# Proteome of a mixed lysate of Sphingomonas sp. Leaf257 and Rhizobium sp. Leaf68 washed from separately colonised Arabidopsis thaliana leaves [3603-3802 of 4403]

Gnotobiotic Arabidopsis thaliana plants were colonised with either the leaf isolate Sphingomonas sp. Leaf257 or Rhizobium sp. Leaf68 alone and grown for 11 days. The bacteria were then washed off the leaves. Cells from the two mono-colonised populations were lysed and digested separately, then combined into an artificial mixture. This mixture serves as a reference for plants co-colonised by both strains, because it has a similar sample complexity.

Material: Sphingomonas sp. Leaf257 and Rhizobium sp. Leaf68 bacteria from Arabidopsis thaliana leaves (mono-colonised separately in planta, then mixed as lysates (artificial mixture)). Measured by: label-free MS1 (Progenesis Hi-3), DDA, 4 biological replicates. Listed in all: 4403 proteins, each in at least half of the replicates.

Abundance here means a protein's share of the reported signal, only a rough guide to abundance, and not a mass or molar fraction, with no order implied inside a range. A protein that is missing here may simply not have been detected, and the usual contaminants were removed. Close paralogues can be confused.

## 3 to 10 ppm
• Transcriptional regulator YeiE, LysR family (1736231.3.peg.1017) from Rhizobium sp. Leaf68
• Glycolate dehydrogenase (EC 1.1.99.14), FAD-binding subunit GlcE (1736231.3.peg.1023) from Rhizobium sp. Leaf68
• Glycolate dehydrogenase (EC 1.1.99.14), subunit GlcD (1736231.3.peg.1024) from Rhizobium sp. Leaf68
• Septum formation protein Maf (1736231.3.peg.1088) from Rhizobium sp. Leaf68
• Amidohydrolase family protein (1736231.3.peg.11) from Rhizobium sp. Leaf68
• Flagellar hook protein FlgE (1736231.3.peg.1104) from Rhizobium sp. Leaf68
• Flagellar motor rotation protein MotB (1736231.3.peg.1110) from Rhizobium sp. Leaf68
• hypothetical protein (1736231.3.peg.1116) from Rhizobium sp. Leaf68
• Mobile element protein (1736231.3.peg.1131) from Rhizobium sp. Leaf68
• Cobalt ABC transporter, ATP-binding protein CbtL (1736231.3.peg.1160) from Rhizobium sp. Leaf68
• hypothetical protein (1736231.3.peg.1165) from Rhizobium sp. Leaf68
• 1736231.3.peg.1203 from Rhizobium sp. Leaf68
• Transcriptional regulator, AraC family (1736231.3.peg.1265) from Rhizobium sp. Leaf68
• hypothetical protein (1736231.3.peg.1277) from Rhizobium sp. Leaf68
• N5-carboxyaminoimidazole ribonucleotide mutase (EC 5.4.99.18) (1736231.3.peg.1490) from Rhizobium sp. Leaf68
• Holliday junction ATP-dependent DNA helicase RuvA (EC 3.6.4.12) (1736231.3.peg.1526) from Rhizobium sp. Leaf68
• Holliday junction ATP-dependent DNA helicase RuvB (EC 3.6.4.12) (1736231.3.peg.1529) from Rhizobium sp. Leaf68
• Two-component system sensor histidine kinase/response regulator hybrid (1736231.3.peg.1619) from Rhizobium sp. Leaf68
• hypothetical protein (1736231.3.peg.1692) from Rhizobium sp. Leaf68
• NADPH-dependent 7-cyano-7-deazaguanine reductase (EC 1.7.1.13) (1736231.3.peg.1765) from Rhizobium sp. Leaf68
• hypothetical protein (1736231.3.peg.1804) from Rhizobium sp. Leaf68
• Leucine-responsive regulatory protein, regulator for leucine (or lrp) regulon and high-affinity branched-chain amino acid transport system (1736231.3.peg.1858) from Rhizobium sp. Leaf68
• hypothetical protein (1736231.3.peg.1859) from Rhizobium sp. Leaf68
• Efflux ABC transporter, permease/ATP-binding protein YwjA (1736231.3.peg.189) from Rhizobium sp. Leaf68
• Lysophospholipase (EC 3.1.1.5) (1736231.3.peg.1935) from Rhizobium sp. Leaf68
• Patatin-like phospholipase domain protein (1736231.3.peg.203) from Rhizobium sp. Leaf68
• Transcriptional regulator, AraC family (1736231.3.peg.2040) from Rhizobium sp. Leaf68
• Phenazine biosynthesis protein PhzF like (1736231.3.peg.2049) from Rhizobium sp. Leaf68
• ABC-type transport system involved in resistance to organic solvents, ATPase component (1736231.3.peg.2161) from Rhizobium sp. Leaf68
• Inner membrane protein YihY, formerly thought to be RNase BN (1736231.3.peg.2256) from Rhizobium sp. Leaf68
• Amidase family protein SAV_5232 (1736231.3.peg.2266) from Rhizobium sp. Leaf68
• Omega-amino acid--pyruvate aminotransferase (EC 2.6.1.18) (1736231.3.peg.2267) from Rhizobium sp. Leaf68
• ABC transporter, substrate-binding protein (cluster 5, nickel/peptides/opines) (1736231.3.peg.2271) from Rhizobium sp. Leaf68
• hypothetical protein (1736231.3.peg.2308) from Rhizobium sp. Leaf68
• Gamma-glutamyltranspeptidase (EC 2.3.2.2) @ Glutathione hydrolase (EC 3.4.19.13) (1736231.3.peg.2337) from Rhizobium sp. Leaf68
• Gamma-glutamyltranspeptidase (EC 2.3.2.2) @ Glutathione hydrolase (EC 3.4.19.13) (1736231.3.peg.2366) from Rhizobium sp. Leaf68
• ABC transporter, substrate-binding protein (cluster 5, nickel/peptides/opines) (1736231.3.peg.2369) from Rhizobium sp. Leaf68
• Mg/Co/Ni transporter MgtE, CBS domain-containing (1736231.3.peg.239) from Rhizobium sp. Leaf68
• Transcription elongation factor GreB (1736231.3.peg.2391) from Rhizobium sp. Leaf68
• Cysteine desulfurase (EC 2.8.1.7) (1736231.3.peg.2399) from Rhizobium sp. Leaf68
• Inner membrane protein, KefB/KefC family (1736231.3.peg.2423) from Rhizobium sp. Leaf68
• Molybdenum cofactor guanylyltransferase (EC 2.7.7.77) (1736231.3.peg.2429) from Rhizobium sp. Leaf68
• NAD-dependent formate dehydrogenase gamma subunit (1736231.3.peg.2433) from Rhizobium sp. Leaf68
• hypothetical protein (1736231.3.peg.2519) from Rhizobium sp. Leaf68
• Transcriptional regulator, GntR family (1736231.3.peg.2525) from Rhizobium sp. Leaf68
• hypothetical protein (1736231.3.peg.2569) from Rhizobium sp. Leaf68
• Putative glycosyltransferase (1736231.3.peg.2573) from Rhizobium sp. Leaf68
• Dipeptide ABC transporter, ATP-binding protein DppD (TC 3.A.1.5.2) (1736231.3.peg.2586) from Rhizobium sp. Leaf68
• hypothetical protein (1736231.3.peg.2614) from Rhizobium sp. Leaf68
• Transcriptional regulator, LysR family (1736231.3.peg.2683) from Rhizobium sp. Leaf68
• 3-hydroxyacyl-CoA dehydrogenase (EC 1.1.1.35) @ 17hydroxysteroid dehydrogenase type 10 (HSD10)-like (1736231.3.peg.2701) from Rhizobium sp. Leaf68
• Membrane fusion component of MSF-type tripartite multidrug efflux system (1736231.3.peg.2714) from Rhizobium sp. Leaf68
• hypothetical protein (1736231.3.peg.2731) from Rhizobium sp. Leaf68
• Polyhydroxyalkanoic acid synthase (1736231.3.peg.277) from Rhizobium sp. Leaf68
• Dehydrogenase (1736231.3.peg.2832) from Rhizobium sp. Leaf68
• hypothetical protein (1736231.3.peg.2930) from Rhizobium sp. Leaf68
• hypothetical protein (1736231.3.peg.2948) from Rhizobium sp. Leaf68
• hypothetical protein (1736231.3.peg.2957) from Rhizobium sp. Leaf68
• PQQ repeat-containing protein (1736231.3.peg.297) from Rhizobium sp. Leaf68
• hypothetical protein (1736231.3.peg.2991) from Rhizobium sp. Leaf68
• Decarboxylase family protein (1736231.3.peg.3011) from Rhizobium sp. Leaf68
• hypothetical protein (1736231.3.peg.3022) from Rhizobium sp. Leaf68
• Glyoxalase family protein (1736231.3.peg.3039) from Rhizobium sp. Leaf68
• [Protein-PII] uridylyltransferase (EC 2.7.7.59) / (1736231.3.peg.3041) from Rhizobium sp. Leaf68
• glutamine synthetase family protein (1736231.3.peg.3091) from Rhizobium sp. Leaf68
• Flp pilus assembly protein RcpC/CpaB (1736231.3.peg.3199) from Rhizobium sp. Leaf68
• Alpha-D-ribose 1-methylphosphonate 5-triphosphate synthase subunit PhnL (EC 2.7.8.37) (1736231.3.peg.3231) from Rhizobium sp. Leaf68
• Dihydropteroate synthase (EC 2.5.1.15) (1736231.3.peg.325) from Rhizobium sp. Leaf68
• Death on curing protein, Doc toxin (1736231.3.peg.3298) from Rhizobium sp. Leaf68
• Ku domain protein (1736231.3.peg.3327) from Rhizobium sp. Leaf68
• Rrf2 family transcriptional regulator (1736231.3.peg.3340) from Rhizobium sp. Leaf68
• Cellulose synthase catalytic subunit (1736231.3.peg.3344) from Rhizobium sp. Leaf68
• hypothetical protein (1736231.3.peg.3350) from Rhizobium sp. Leaf68
• Transcriptional regulator, GntR family (1736231.3.peg.3422) from Rhizobium sp. Leaf68
• L-amino acid ABC transporter (Glu/Asp/His/...), permease protein 2 AapM (1736231.3.peg.343) from Rhizobium sp. Leaf68
• Transcriptional repressor with succinate semialdehyde inducer, IclR family (1736231.3.peg.3439) from Rhizobium sp. Leaf68
• 5'-methylthioadenosine nucleosidase (EC 3.2.2.16) @ S-adenosylhomocysteine nucleosidase (EC 3.2.2.9) (1736231.3.peg.3446) from Rhizobium sp. Leaf68
• ABC transporter, ATP-binding protein (cluster 5, nickel/peptides/opines) / ABC transporter, ATP-binding protein (cluster 5, nickel/peptides/opines) (1736231.3.peg.3490) from Rhizobium sp. Leaf68
• Phosphopantetheine adenylyltransferase (EC 2.7.7.3) (1736231.3.peg.35) from Rhizobium sp. Leaf68
• hypothetical protein (1736231.3.peg.3510) from Rhizobium sp. Leaf68
• ABC transporter, substrate-binding protein (cluster 1, maltose/g3p/polyamine/iron) (1736231.3.peg.3536) from Rhizobium sp. Leaf68
• ABC transporter, substrate-binding protein (cluster 4, leucine/isoleucine/valine/benzoate) (1736231.3.peg.3593) from Rhizobium sp. Leaf68
• Translation elongation factor P Lys34--(R)-beta-lysine ligase (1736231.3.peg.3620) from Rhizobium sp. Leaf68
• DNA-binding domain of ModE (1736231.3.peg.3632) from Rhizobium sp. Leaf68
• hypothetical protein (1736231.3.peg.3641) from Rhizobium sp. Leaf68
• FIG00987435: hypothetical protein (1736231.3.peg.3650) from Rhizobium sp. Leaf68
• hypothetical protein (1736231.3.peg.3658) from Rhizobium sp. Leaf68
• 2-polyprenyl-6-methoxyphenol hydroxylase and related FAD-dependent oxidoreductases (1736231.3.peg.3667) from Rhizobium sp. Leaf68
• hypothetical protein (1736231.3.peg.3686) from Rhizobium sp. Leaf68
• ABC transporter, ATP-binding protein PA3838 (1736231.3.peg.3726) from Rhizobium sp. Leaf68
• L-fuconate dehydratase (EC 4.2.1.68) (1736231.3.peg.3879) from Rhizobium sp. Leaf68
• L-fuco-beta-pyranose dehydrogenase (EC 1.1.1.122) (1736231.3.peg.3882) from Rhizobium sp. Leaf68
• 16S rRNA (guanine(527)-N(7))-methyltransferase (EC 2.1.1.170) (1736231.3.peg.3895) from Rhizobium sp. Leaf68
• Uroporphyrinogen III decarboxylase (EC 4.1.1.37) (1736231.3.peg.3900) from Rhizobium sp. Leaf68
• Alkanesulfonate ABC transporter ATP-binding protein SsuB (1736231.3.peg.3981) from Rhizobium sp. Leaf68
• Glycerol-3-phosphate ABC transporter, ATP-binding protein UgpC (TC 3.A.1.1.3) (1736231.3.peg.4029) from Rhizobium sp. Leaf68
• Glutamate synthase (1736231.3.peg.4047) from Rhizobium sp. Leaf68
• Tyrosine-protein kinase (EC 2.7.10.2) (1736231.3.peg.4067) from Rhizobium sp. Leaf68
• Maltose/maltodextrin transport ATP-binding protein MalK (EC 3.6.3.19) (1736231.3.peg.4107) from Rhizobium sp. Leaf68
• SAM-dependent methyltransferase, BioC-like (1736231.3.peg.4126) from Rhizobium sp. Leaf68
• hypothetical protein (1736231.3.peg.4145) from Rhizobium sp. Leaf68
• Putative oxidoreductase (1736231.3.peg.4160) from Rhizobium sp. Leaf68
• Methyl-accepting chemotaxis protein (1736231.3.peg.4175) from Rhizobium sp. Leaf68
• L-asparaginase (EC 3.5.1.1) (1736231.3.peg.4218) from Rhizobium sp. Leaf68
• Acetyltransferase (1736231.3.peg.4292) from Rhizobium sp. Leaf68
• FIG003437: hypothetical with DnaJ-like domain (1736231.3.peg.4373) from Rhizobium sp. Leaf68
• Cell-division-associated, ABC-transporter-like signaling protein FtsE (1736231.3.peg.4381) from Rhizobium sp. Leaf68
• Phosphoribosylglycinamide formyltransferase (EC 2.1.2.2) (1736231.3.peg.4421) from Rhizobium sp. Leaf68
• Molybdopterin synthase catalytic subunit MoaE (EC 2.8.1.12) (1736231.3.peg.4435) from Rhizobium sp. Leaf68
• FIG005495: hypothetical protein (1736231.3.peg.4520) from Rhizobium sp. Leaf68
• ApaG protein (1736231.3.peg.4536) from Rhizobium sp. Leaf68
• hypothetical protein (1736231.3.peg.4567) from Rhizobium sp. Leaf68
• hypothetical protein (1736231.3.peg.469) from Rhizobium sp. Leaf68
• hypothetical protein (1736231.3.peg.490) from Rhizobium sp. Leaf68
• hypothetical protein (1736231.3.peg.52) from Rhizobium sp. Leaf68
• Demethylmenaquinone methyltransferase-like protein (1736231.3.peg.533) from Rhizobium sp. Leaf68
• hypothetical protein (1736231.3.peg.649) from Rhizobium sp. Leaf68
• Two-component system sensor histidine kinase SMc02367 (1736231.3.peg.702) from Rhizobium sp. Leaf68
• Two-component system sensor histidine kinase (1736231.3.peg.710) from Rhizobium sp. Leaf68
• Transcriptional regulator, AsnC family (1736231.3.peg.717) from Rhizobium sp. Leaf68
• RcnR-like protein clustered with cobalt-zinc-cadmium resistance protein CzcD (1736231.3.peg.771) from Rhizobium sp. Leaf68
• hypothetical protein (1736231.3.peg.780) from Rhizobium sp. Leaf68
• Organic hydroperoxide resistance transcriptional regulator (1736231.3.peg.810) from Rhizobium sp. Leaf68
• Sulfate adenylyltransferase subunit 1 (EC 2.7.7.4) (1736231.3.peg.837) from Rhizobium sp. Leaf68
• Chromosome partition protein smc (1736231.3.peg.857) from Rhizobium sp. Leaf68
• Diguanylate cyclase/phosphodiesterase domain 2 (EAL) (1736231.3.peg.872) from Rhizobium sp. Leaf68
• Homoserine kinase (EC 2.7.1.39) (1736231.3.peg.884) from Rhizobium sp. Leaf68
• Multimodular transpeptidase-transglycosylase (EC 2.4.1.129) (EC 3.4.-.-) (1736309.3.peg.1022) from Sphingomonas sp. Leaf257
• Nicotinamidase (EC 3.5.1.19) (1736309.3.peg.1089) from Sphingomonas sp. Leaf257
• Glycogen debranching enzyme (1736309.3.peg.1124) from Sphingomonas sp. Leaf257
• hypothetical protein (1736309.3.peg.1242) from Sphingomonas sp. Leaf257
• Molybdenum ABC transporter ATP-binding protein ModC (1736309.3.peg.1287) from Sphingomonas sp. Leaf257
• hypothetical protein (1736309.3.peg.1302) from Sphingomonas sp. Leaf257
• hypothetical protein (1736309.3.peg.1391) from Sphingomonas sp. Leaf257
• Cob(I)alamin adenosyltransferase (EC 2.5.1.17) @ Cob(I)alamin adenosyltransferase (EC 2.5.1.17), clustered with cobalamin synthesis (1736309.3.peg.1435) from Sphingomonas sp. Leaf257
• Precorrin-8X methylmutase (EC 5.4.99.61) (1736309.3.peg.1445) from Sphingomonas sp. Leaf257
• Iron-sulfur cluster assembly iron binding protein SufA (1736309.3.peg.147) from Sphingomonas sp. Leaf257
• Uncharacterized chaperone protein YegD (1736309.3.peg.1500) from Sphingomonas sp. Leaf257
• Methylmalonyl-CoA epimerase (EC 5.1.99.1) @ Ethylmalonyl-CoA epimerase (1736309.3.peg.1517) from Sphingomonas sp. Leaf257
• Enoyl-CoA hydratase (EC 4.2.1.17) (1736309.3.peg.1518) from Sphingomonas sp. Leaf257
• hypothetical protein (1736309.3.peg.1609) from Sphingomonas sp. Leaf257
• Ferredoxin reductase (1736309.3.peg.1662) from Sphingomonas sp. Leaf257
• hypothetical protein (1736309.3.peg.172) from Sphingomonas sp. Leaf257
• FIG070318: hypothetical protein (1736309.3.peg.1738) from Sphingomonas sp. Leaf257
• Alanylphosphatidylglycerol synthase (EC 2.3.2.11) (1736309.3.peg.1765) from Sphingomonas sp. Leaf257
• Cytochrome c oxidase polypeptide I (EC 1.9.3.1) / Cytochrome c oxidase polypeptide III (EC 1.9.3.1) (1736309.3.peg.1782) from Sphingomonas sp. Leaf257
• Glutamine synthetase adenylyl-L-tyrosine phosphorylase (EC 2.7.7.89) / Glutamate-ammonia-ligase adenylyltransferase (EC 2.7.7.42) (1736309.3.peg.1841) from Sphingomonas sp. Leaf257
• hypothetical protein (1736309.3.peg.2017) from Sphingomonas sp. Leaf257
• Cytochrome O ubiquinol oxidase subunit III (EC 1.10.3.-) (1736309.3.peg.2437) from Sphingomonas sp. Leaf257
• UDP-glucuronate 5'-epimerase (EC 5.1.3.12) (1736309.3.peg.2517) from Sphingomonas sp. Leaf257
• hypothetical protein (1736309.3.peg.2542) from Sphingomonas sp. Leaf257
• hypothetical protein (1736309.3.peg.2578) from Sphingomonas sp. Leaf257
• hypothetical protein (1736309.3.peg.2603) from Sphingomonas sp. Leaf257
• Ferrichrome-iron receptor (1736309.3.peg.2712) from Sphingomonas sp. Leaf257
• hypothetical protein (1736309.3.peg.273) from Sphingomonas sp. Leaf257
• hypothetical protein (1736309.3.peg.2810) from Sphingomonas sp. Leaf257
• Protein tyrosine phosphatase (1736309.3.peg.2811) from Sphingomonas sp. Leaf257
• hypothetical protein (1736309.3.peg.283) from Sphingomonas sp. Leaf257
• Uracil-DNA glycosylase, family 1 (EC 3.2.2.27) (1736309.3.peg.2830) from Sphingomonas sp. Leaf257
• hypothetical protein (1736309.3.peg.2832) from Sphingomonas sp. Leaf257
• 23S rRNA (adenine(2030)-N(6))-methyltransferase (EC 2.1.1.266) (1736309.3.peg.2934) from Sphingomonas sp. Leaf257
• Histidinol-phosphatase [alternative form] (EC 3.1.3.15) (1736309.3.peg.3023) from Sphingomonas sp. Leaf257
• hypothetical protein (1736309.3.peg.305) from Sphingomonas sp. Leaf257
• hypothetical protein (1736309.3.peg.3072) from Sphingomonas sp. Leaf257
• hypothetical protein (1736309.3.peg.3112) from Sphingomonas sp. Leaf257
• Hydroxyacylglutathione hydrolase (EC 3.1.2.6) (1736309.3.peg.3199) from Sphingomonas sp. Leaf257
• Acid-resistant locus arl7 (1736309.3.peg.3276) from Sphingomonas sp. Leaf257
• hypothetical protein (1736309.3.peg.3285) from Sphingomonas sp. Leaf257
• TonB-dependent receptor (1736309.3.peg.332) from Sphingomonas sp. Leaf257
• hypothetical protein (1736309.3.peg.3359) from Sphingomonas sp. Leaf257
• TonB-dependent receptor (1736309.3.peg.3387) from Sphingomonas sp. Leaf257
• hypothetical protein (1736309.3.peg.3397) from Sphingomonas sp. Leaf257
• Na+/H+-dicarboxylate symporters (1736309.3.peg.3418) from Sphingomonas sp. Leaf257
• hypothetical protein (1736309.3.peg.3489) from Sphingomonas sp. Leaf257
• putative oxidoreductase, nitronate monooxygenase family (1736309.3.peg.3521) from Sphingomonas sp. Leaf257
• hypothetical protein (1736309.3.peg.3570) from Sphingomonas sp. Leaf257
• Two-component system sensor histidine kinase (1736309.3.peg.3716) from Sphingomonas sp. Leaf257
• hypothetical protein (1736309.3.peg.3744) from Sphingomonas sp. Leaf257
• alpha-L-fucosidase (EC 3.2.1.51) (1736309.3.peg.3746) from Sphingomonas sp. Leaf257
• TonB-dependent receptor (1736309.3.peg.3754) from Sphingomonas sp. Leaf257
• Dipeptidyl peptidase IV (1736309.3.peg.3772) from Sphingomonas sp. Leaf257
• Maltose operon transcriptional repressor MalR, LacI family (1736309.3.peg.3776) from Sphingomonas sp. Leaf257
• hypothetical protein (1736309.3.peg.3817) from Sphingomonas sp. Leaf257
• Uncharacterized UPF0118 membrane protein (1736309.3.peg.3819) from Sphingomonas sp. Leaf257
• Membrane protein (1736309.3.peg.3852) from Sphingomonas sp. Leaf257
• Uncharacterized domain, not in CDD / GTP cyclohydrolase II (EC 3.5.4.25) (1736309.3.peg.3897) from Sphingomonas sp. Leaf257
• DNA polymerase III delta subunit (EC 2.7.7.7) (1736309.3.peg.3898) from Sphingomonas sp. Leaf257
• Shikimate 5-dehydrogenase I alpha (EC 1.1.1.25) (1736309.3.peg.3926) from Sphingomonas sp. Leaf257
• beta-galactosidase (EC 3.2.1.23) (1736309.3.peg.3936) from Sphingomonas sp. Leaf257
• beta-glucosidase (EC 3.2.1.21) (1736309.3.peg.4005) from Sphingomonas sp. Leaf257
• hypothetical protein (1736309.3.peg.4075) from Sphingomonas sp. Leaf257
• hypothetical protein (1736309.3.peg.4213) from Sphingomonas sp. Leaf257
• alpha-L-fucosidase (EC 3.2.1.51) (1736309.3.peg.4278) from Sphingomonas sp. Leaf257
• hypothetical protein (1736309.3.peg.4283) from Sphingomonas sp. Leaf257
• hypothetical protein (1736309.3.peg.492) from Sphingomonas sp. Leaf257
• hypothetical protein (1736309.3.peg.628) from Sphingomonas sp. Leaf257
• Phage head, terminase DNA packaging protein A (1736309.3.peg.659) from Sphingomonas sp. Leaf257
• hypothetical protein (1736309.3.peg.664) from Sphingomonas sp. Leaf257
• Excinuclease ABC subunit C (1736309.3.peg.750) from Sphingomonas sp. Leaf257
• RNA polymerase sigma-54 factor RpoN (1736309.3.peg.922) from Sphingomonas sp. Leaf257